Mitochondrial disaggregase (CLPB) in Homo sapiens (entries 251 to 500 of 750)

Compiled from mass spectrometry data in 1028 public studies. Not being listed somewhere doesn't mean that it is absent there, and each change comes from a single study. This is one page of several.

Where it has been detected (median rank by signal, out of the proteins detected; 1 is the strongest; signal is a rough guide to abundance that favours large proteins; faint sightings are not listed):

- SK-MEL-147 cells — rank 2300 of 8000 (1 study)
- DKFZ-BT40 cells — rank 2000 of 5600 (1 study)
- QBI-293 cells — rank 2200 of 7000 (1 study)
- A549 cells — rank 2100 of 6300 (25 studies, middle half 2000 to 2400)
- HepAD38 cells — rank 1700 of 4400 (1 study)
- nasal mucosa — rank 1700 of 4000 (1 study)
- naive pluripotent stem cells — rank 1700 of 4300 (1 study)
- GSC456 glioblastoma stem cells — rank 2200 of 7000 (1 study)
- A549 cells (Homo sapiens with Influenza B virus) — rank 1900 of 5300 (1 study)
- UPMM2 cells — rank 1400 of 3000 (1 study)
- SUM159PT cells — rank 2000 of 5600 (5 studies, 1300 to 2700)
- HT-1080 cells — rank 1900 of 5000 (5 studies, 930 to 2300)
- osteosarcoma cells — rank 2200 of 7100 (1 study)
- SK-N-SH cells (Homo sapiens with Japanese encephalitis virus) — rank 1500 of 3200 (1 study)
- H1299 cells — rank 2300 of 7300 (3 studies, 2200 to 3000)
- interventricular septum — rank 2000 of 5400 (1 study)
- peripheral blood leukemia cells — rank 2000 of 5600 (3 studies, 1900 to 2000)
- SK-N-SH cells (Homo sapiens with West Nile virus) — rank 1500 of 3200 (1 study)
- low-density neutrophils — rank 1500 of 3200 (1 study)
- PNT1A cells — rank 1900 of 5300 (1 study)
- left atrium — rank 1900 of 5300 (1 study)
- metastatic pancreatic ductal adenocarcinoma tumor — rank 2200 of 7000 (1 study)
- K029A cells — rank 2200 of 6600 (1 study)
- Merkel cell carcinoma xenograft tumor (Homo sapiens with Mus musculus) — rank 2800 of 11000 (1 study)
- SW1710 cells — rank 1400 of 2500 (1 study)
- iPSC-derived macrophages — rank 1800 of 4500 (4 studies, 1300 to 2300)
- BE(2)-C cells — rank 2000 of 5400 (2 studies, 1700 to 2300)
- CaOV3 cells — rank 1900 of 5000 (1 study)
- HepaRG cells — rank 1200 of 1800 (1 study)
- hippocampus — rank 1800 of 4200 (3 studies, 1500 to 2200)
- urothelial tumoroids — rank 1700 of 3800 (1 study)
- HSC-6 cells — rank 1600 of 3200 (1 study)
- giant cell tumor of bone cells — rank 2300 of 7000 (1 study)
- SW48 cells — rank 1600 of 3400 (1 study)
- substantia nigra — rank 2000 of 5000 (2 studies, 1700 to 2200)
- THP-1 macrophages — rank 2100 of 5500 (5 studies, 1700 to 2600)
- entorhinal cortex — rank 1900 of 4800 (1 study)
- A431 cells — rank 2500 of 8000 (2 studies, 1200 to 3800)
- hepatocytes — rank 1800 of 4100 (7 studies, 1300 to 2300)
- soleus muscle — rank 1900 of 4700 (2 studies, 1600 to 2200)
- podocytes — rank 1500 of 2900 (1 study)
- NT2-D1 cells — rank 1900 of 4800 (1 study)
- Huh7 xenograft tumor (Homo sapiens with Mus musculus) — rank 1800 of 4400 (1 study)
- urothelial cells — rank 2400 of 7500 (1 study)
- embryonic stem cells — rank 2400 of 7200 (5 studies, 1700 to 2900)
- lung — rank 2400 of 7300 (4 studies, 1400 to 3300)
- A549 cells (Homo sapiens with Influenza A virus) — rank 2300 of 7100 (4 studies, 870 to 2600)
- Burkitt lymphoma tumor — rank 1900 of 4900 (1 study)
- glioblastoma primary cells — rank 1600 of 3200 (1 study)
- T47D cells — rank 2000 of 5200 (6 studies, 1000 to 3200)
- HepG2 cells — rank 2200 of 6000 (20 studies, middle half 2000 to 2600)
- HAP1 cells — rank 2400 of 7100 (11 studies, middle half 1700 to 2500)
- T-ALL cells — rank 2400 of 7500 (1 study)
- DU145 cells — rank 2200 of 6200 (2 studies, 1600 to 2800)
- VCaP cells — rank 2200 of 6300 (2 studies, 2000 to 2500)
- hepatocyte spheroids — rank 1600 of 3200 (3 studies, 570 to 1700)
- middle temporal gyrus — rank 1600 of 3200 (1 study)
- LX-2 cells — rank 2400 of 7300 (2 studies, 1900 to 3000)
- 92-1 cells — rank 1500 of 2900 (1 study)
- placenta barrier model — rank 2400 of 7000 (1 study)
- Ramos cells — rank 2300 of 6600 (3 studies, 1700 to 2600)
- left atrial appendage — rank 1300 of 2200 (1 study)
- MO3.13 cells — rank 1200 of 1700 (1 study)
- OKF6/TERT1 cells — rank 1800 of 4100 (1 study)
- adrenal gland — rank 2400 of 6900 (2 studies, 2300 to 2500)
- MDA-MB-435 cells — rank 1300 of 2000 (1 study)
- patient-derived glioblastoma cells — rank 1800 of 4100 (1 study)
- macrophages — rank 1700 of 3600 (2 studies, 1400 to 2000)
- T cells — rank 1900 of 4400 (5 studies, 1300 to 2700)
- JHOC-5 cells — rank 2400 of 6900 (2 studies, 2300 to 2400)
- CD34+ hematopoietic stem/progenitor cells — rank 2400 of 7000 (1 study)
- Kasumi-1 cells — rank 1900 of 4500 (3 studies, 1100 to 2400)
- neural stem cells — rank 2600 of 8400 (2 studies, 2500 to 2800)
- bone marrow mesenchymal stem cells — rank 2400 of 7100 (1 study)
- MFM223 and MDA-MB-231 cells — rank 2400 of 6900 (1 study)
- A375R cells — rank 2200 of 5600 (1 study)
- colorectal cancer organoids — rank 2300 of 6300 (2 studies, 1900 to 2700)
- SNU-387 cells — rank 2300 of 6300 (2 studies, 2000 to 2600)
- RMG-1 cells — rank 1500 of 2500 (1 study)
- CuFi-5 cells — rank 1800 of 3700 (1 study)
- THP-1 cells — rank 2100 of 5100 (15 studies, middle half 1600 to 2300)
- 143B cells — rank 2000 of 4500 (1 study)
- differentiated neural progenitor cells — rank 2300 of 5900 (1 study)
- KM12SM cells — rank 2400 of 6700 (1 study)
- MDA-MB-231 cells — rank 2000 of 4700 (29 studies, middle half 1700 to 2500)
- OV81.2 cells — rank 2500 of 7200 (1 study)
- induced pluripotent stem cells — rank 2600 of 7700 (14 studies, middle half 2000 to 2800)
- hTERT RPE-1 cells — rank 2500 of 7100 (3 studies, 2400 to 3400)
- retinal pigment epithelium — rank 2500 of 7100 (1 study)
- cerebral cortex — rank 2200 of 5500 (4 studies, 1100 to 2800)
- iPSC-derived neurons — rank 2400 of 6800 (6 studies, 1600 to 3600)
- iPSC-derived myoblasts — rank 2200 of 5700 (1 study)
- intermediate monocytes — rank 1900 of 4100 (1 study)
- HUVEC — rank 2400 of 6500 (5 studies, 1900 to 4400)
- NCI-H2030 cells — rank 2200 of 5600 (2 studies)
- hippocampal graft (Homo sapiens with Mus musculus) — rank 2600 of 7600 (1 study)
- LM3 cells — rank 2200 of 5300 (1 study)
- brainstem — rank 1900 of 4000 (1 study)
- craniopharyngioma — rank 2200 of 5300 (1 study)
- RPMI-8226 cells — rank 2400 of 6200 (2 studies, 2100 to 2600)
- cardiac microtissues — rank 1600 of 2800 (1 study)
- MUTZ-3 cells — rank 2000 of 4200 (1 study)
- OPM-2 cells — rank 2700 of 8100 (1 study)
- iPSC-derived astrocytes (Homo sapiens with JC polyomavirus) — rank 2600 of 7600 (1 study)
- OCI-Ly1 cells — rank 2700 of 7900 (1 study)
- pancreatic islets — rank 2300 of 5800 (2 studies, 1600 to 3000)
- neuroepithelial stem cells — rank 1700 of 3200 (1 study)
- Ewing sarcoma cells — rank 2600 of 7300 (1 study)
- GAMG cells — rank 2500 of 7000 (2 studies, 2500 to 2600)
- HFFF2 cells (Homo sapiens with Human betaherpesvirus 5) — rank 2500 of 6800 (1 study)
- NUGC-4 cells — rank 1500 of 2300 (1 study)
- bronchial epithelial cells — rank 2100 of 4600 (2 studies, 1400 to 2700)
- A549 cells (Homo sapiens with Severe acute respiratory syndrome coronavirus 2) — rank 1900 of 4100 (4 studies, 1900 to 2000)
- white matter — rank 2500 of 6900 (1 study)
- Capan-2 cells — rank 2200 of 4900 (1 study)
- cultured breast cell line — rank 2600 of 6900 (1 study)
- N/TERT keratinocytes — rank 2100 of 4700 (1 study)
- pancreatic β-like cell spheroids — rank 1500 of 2400 (1 study)
- LM2 cells — rank 2700 of 7400 (1 study)
- MIA PaCa-2 cells — rank 2400 of 6100 (8 studies, middle half 2100 to 2700)
- HFFF2 cells — rank 2500 of 6700 (1 study)
- colorectal adenoma — rank 2200 of 5200 (2 studies, 1700 to 2700)
- low-grade serous ovarian cancer cells — rank 1800 of 3400 (1 study)
- A549-ACE2 cells (Homo sapiens with Severe acute respiratory syndrome-related coronavirus) — rank 2300 of 5700 (1 study)
- MelJuSo cells — rank 2200 of 5000 (2 studies, 2000 to 2400)
- U251 cells — rank 2300 of 5400 (3 studies)
- cancer cell lines — rank 2700 of 7300 (1 study)
- U-87 MG cells — rank 2800 of 7900 (2 studies, 2600 to 3000)
- fibroblasts (Homo sapiens with human cytomegalovirus) — rank 2500 of 6600 (1 study)
- cortical organoids — rank 2200 of 4900 (3 studies, 980 to 3100)
- SUP-T1 cells — rank 1700 of 3100 (1 study)
- KM12 cells — rank 2300 of 5500 (2 studies, 1700 to 3000)
- pluripotent stem cells — rank 2400 of 5600 (1 study)
- leukemic stem/progenitor cells — rank 2800 of 7800 (1 study)
- peripheral blood mononuclear cells — rank 2500 of 6100 (4 studies, 1700 to 4000)
- AC16 cells — rank 2600 of 6500 (2 studies, 1800 to 3300)
- H460 cells — rank 2600 of 6500 (1 study)
- aortic smooth muscle cells — rank 2300 of 5300 (1 study)
- lung tumor — rank 2400 of 5700 (4 studies, 2100 to 4200)
- colon organoids — rank 2800 of 7500 (1 study)
- H4 cells — rank 2300 of 5100 (1 study)
- liver — rank 2200 of 4800 (17 studies, middle half 2100 to 2600)
- DAOY cells — rank 2500 of 5900 (2 studies, 1400 to 3500)
- iPSC-derived cardiomyocytes — rank 2500 of 6100 (6 studies, 1700 to 3500)
- MOLT-4 cells — rank 2400 of 5600 (2 studies, 1100 to 3700)
- adipocytes — rank 2000 of 3700 (2 studies, 1300 to 2600)
- NIH:OVCAR-3 cells — rank 2300 of 4900 (1 study)
- pericytes — rank 2600 of 6500 (1 study)
- breast cell lines — rank 1600 of 2300 (1 study)
- VL-17A cells — rank 2500 of 6100 (1 study)
- triple-negative breast cancer cells — rank 1500 of 2300 (1 study)
- PeTa cells — rank 2000 of 3700 (1 study)
- MRC-5 cells (Homo sapiens with Simian adenovirus Y25 with Severe acute respiratory syndrome coronavirus 2) — rank 2500 of 5900 (1 study)
- LN-18 cells — rank 1500 of 2300 (1 study)
- iPS cells — rank 2700 of 7100 (2 studies, 2600 to 2900)
- neural progenitor cells — rank 2800 of 7300 (3 studies, 2200 to 3300)
- pheochromocytoma cells — rank 2000 of 3600 (1 study)
- MRC-5 cells — rank 2500 of 5900 (1 study)
- iPSC-derived neuronal cells — rank 2900 of 7600 (1 study)
- CD4+ CAR-T cells — rank 2300 of 5100 (1 study)
- foreskin fibroblasts — rank 2800 of 7200 (1 study)
- LPS141 cells — rank 2700 of 6600 (1 study)
- MKN45 cells — rank 1600 of 2400 (1 study)
- Expi293F cells — rank 1900 of 3400 (1 study)
- temporal cortex — rank 2300 of 4800 (2 studies, 2100 to 2500)
- NCI-H929 cells — rank 3000 of 8500 (1 study)
- mobilized peripheral blood CD34+ cells — rank 3000 of 8300 (1 study)
- brain microvascular endothelial cells — rank 2300 of 4900 (5 studies, 2200 to 2700)
- NCI-H1568 cells — rank 2800 of 7200 (1 study)
- endothelial colony forming cells — rank 3000 of 8300 (1 study)
- iPSC-derived retinal pigment epithelium — rank 2900 of 7600 (1 study)
- olfactory bulb — rank 1900 of 3300 (1 study)
- osteoblasts — rank 2800 of 7100 (1 study)
- iPSC-derived dopaminergic neurons — rank 3100 of 8800 (1 study)
- ES-2 cells — rank 2300 of 4800 (1 study)
- induced neurons — rank 2900 of 7600 (3 studies, 2000 to 2900)
- KM12L4a cells — rank 2500 of 5600 (1 study)
- mesenchymal stem cells — rank 2800 of 6900 (2 studies, 2600 to 2900)
- SK-N-BE(2)-C cells — rank 2300 of 4700 (1 study)
- ARPE-19 cells — rank 2700 of 6600 (2 studies, 2100 to 3300)
- OVSAHO cells — rank 2400 of 5000 (1 study)
- SQ20B cells — rank 1900 of 3200 (1 study)
- HFF-1 cells (Homo sapiens with Human betaherpesvirus 5) — rank 2400 of 5100 (1 study)
- iPSC-derived endothelial cells — rank 2700 of 6700 (1 study)
- dermal lymphatic endothelial cells — rank 2300 of 4600 (1 study)
- pericytes (Homo sapiens with Severe acute respiratory syndrome coronavirus 2) — rank 2700 of 6500 (1 study)
- midbrain organoids — rank 2700 of 6300 (1 study)
- HFFF-TERT fibroblasts — rank 2800 of 6900 (2 studies, 2700 to 2900)
- neurons — rank 2600 of 5800 (1 study)
- glioblastoma stem cells — rank 1800 of 2900 (2 studies, 1600 to 2000)
- SUIT-2 cells — rank 1700 of 2500 (1 study)
- pericytes (Homo sapiens with Human immunodeficiency virus 1 with Severe acute respiratory syndrome coronavirus 2) — rank 2700 of 6500 (1 study)
- MCF7-TR cells — rank 1900 of 3100 (1 study)
- cerebellum — rank 2100 of 3700 (2 studies, 2000 to 2100)
- COR-L24 cells — rank 3100 of 8500 (1 study)
- myocardium — rank 1800 of 2800 (1 study)
- intestinal epithelial cell monolayers — rank 2500 of 5500 (1 study)
- HFFF-TERT fibroblasts (Homo sapiens with Vaccinia virus) — rank 2800 of 6900 (2 studies, 2700 to 3000)
- A2780 cells — rank 2900 of 7300 (3 studies, 2000 to 3100)
- Patu-T cells — rank 1800 of 2800 (1 study)
- Purkinje cells — rank 2000 of 3400 (1 study)
- circulating osteoprogenitor cells — rank 1800 of 2900 (1 study)
- OE33 cells — rank 2500 of 5500 (1 study)
- bronchial epithelial cells (Homo sapiens with Severe acute respiratory syndrome coronavirus 2) — rank 2500 of 5400 (1 study)
- double-positive cells — rank 2600 of 5800 (1 study)
- left ventricle myocardium — rank 1800 of 2800 (1 study)
- umbilical vein endothelial cells — rank 2700 of 5900 (3 studies, 2500 to 3000)
- IGROV1 cells — rank 2500 of 5200 (1 study)
- WPMY-1 cells — rank 1900 of 3100 (1 study)
- pancreatic duct-like organoids — rank 2500 of 5200 (2 studies)
- SW480 and SW620 cells — rank 2100 of 3700 (1 study)
- JeKo-1 cells — rank 2600 of 5500 (1 study)
- NCI-H838 cells — rank 2000 of 3100 (1 study)
- RPE1 cells — rank 2500 of 5100 (2 studies, 2000 to 3000)
- SK-BR-3 cells — rank 2300 of 4400 (2 studies, 1900 to 2700)
- cardiac organoids — rank 2600 of 5200 (2 studies, 2500 to 2600)
- coronary artery endothelial cells — rank 2400 of 4800 (2 studies, 2400 to 2500)
- bronchial epithelial cells (Homo sapiens with Severe acute respiratory syndrome-related coronavirus) — rank 2600 of 5400 (1 study)
- exocrine pancreas — rank 2700 of 5800 (2 studies, 2500 to 2900)
- BxPC-3 cells — rank 2100 of 3400 (2 studies, 2000 to 2100)
- HPAF-II cells — rank 2500 of 4900 (1 study)
- HMy2.C1R cells — rank 3100 of 7700 (1 study)
- brain organoids (Homo sapiens with Oropouche virus) — rank 2600 of 5200 (1 study)
- medulloblastoma — rank 3100 of 7700 (2 studies, 2200 to 4100)
- cholangiocytes — rank 3100 of 7500 (1 study)
- RD cells (Homo sapiens with Enterovirus A71) — rank 1800 of 2600 (1 study)
- D283 Med cells — rank 3500 of 9600 (1 study)
- endothelial cells — rank 2400 of 4300 (1 study)
- lentoid bodies — rank 3400 of 8700 (1 study)
- blood neutrophils — rank 2600 of 5000 (1 study)
- CCRF-CEM cells — rank 2200 of 3600 (1 study)
- A431/CCKBR cells — rank 2200 of 3500 (1 study)
- BeWo b30 cells — rank 2300 of 4000 (1 study)
- monocytes — rank 2100 of 3400 (1 study)
- kidney endothelial cells — rank 3400 of 8500 (1 study)
- NCI-H660 cells — rank 3600 of 9500 (1 study)
- SEM cells — rank 3300 of 8100 (1 study)
- T24 cells — rank 2800 of 5700 (3 studies, 1300 to 2900)
- pancreas — rank 2900 of 6300 (2 studies, 2500 to 3400)
- hematopoietic stem cells — rank 2200 of 3500 (1 study)
- urothelial tumor cells — rank 2300 of 3700 (1 study)
- skeletal muscle — rank 2100 of 3200 (7 studies, 1200 to 2800)
- Panc 10.05 cells — rank 2700 of 5500 (1 study)
- liver metastasis — rank 3100 of 7000 (1 study)
- CD8+ CAR-T cells — rank 3000 of 6400 (1 study)
- 3D bone model — rank 2200 of 3300 (1 study)
- IMR-90 cells — rank 3300 of 7500 (1 study)
- induced hepatocytes — rank 2900 of 5900 (1 study)
- sperm — rank 2700 of 5000 (3 studies, 2600 to 2700)
- pancreatic tumor — rank 3500 of 8200 (2 studies, 3400 to 3500)